pkma, Pyruvate kinase, Danio rerio [A0A0R4IGP6]

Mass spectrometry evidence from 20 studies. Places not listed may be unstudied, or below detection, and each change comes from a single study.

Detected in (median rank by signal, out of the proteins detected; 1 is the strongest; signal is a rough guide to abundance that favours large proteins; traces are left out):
PAC2 cells  rank 42 of 6400 (1 study)
ventricle  rank 38 of 5000 (1 study)
atrium  rank 49 of 5300 (1 study)
tectum and habenula  rank 33 of 720 (1 study)
telencephalon  rank 38 of 700 (1 study)
medulla oblongata  rank 36 of 580 (1 study)
heart atrium  rank 49 of 830 (1 study)
eye  rank 110 of 1700 (2 studies, 76 to 150)
heart ventricle  rank 59 of 440 (1 study)
sperm  rank 200 of 4700 (1 study)
heart  rank 99 of 1200 (1 study)
embryo  rank 180 of 2200 (2 studies, 53 to 300)
testis  rank 140 of 1100 (1 study)
liver  rank 380 of 5200 (1 study)
endothelial cells  rank 260 of 2000 (1 study)
gut  rank 210 of 480 (1 study)
gastrointestinal tract  rank 590 of 1700 (1 study)
larval trunk  rank 1100 of 5700 (1 study)
larva  rank 590 of 1300 (1 study)

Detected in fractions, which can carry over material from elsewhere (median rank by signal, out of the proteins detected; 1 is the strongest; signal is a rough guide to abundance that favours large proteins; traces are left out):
retina photoreceptors, outer segments  rank 59 of 1000 (1 study)
lens, cortex  rank 78 of 1600 (1 study)
brain, myelin  rank 60 of 480 (1 study)
lens, nucleus  rank 120 of 1500 (1 study)
heart ventricle, half-decellularized extracellular matrix  rank 100 of 370 (1 study)
heart ventricle, decellularized extracellular matrix  rank 100 of 360 (1 study)

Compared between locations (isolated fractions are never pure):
lens of adult wild-type AB zebrafish; lens nucleus vs lens cortex: 1.6× lower (n=3)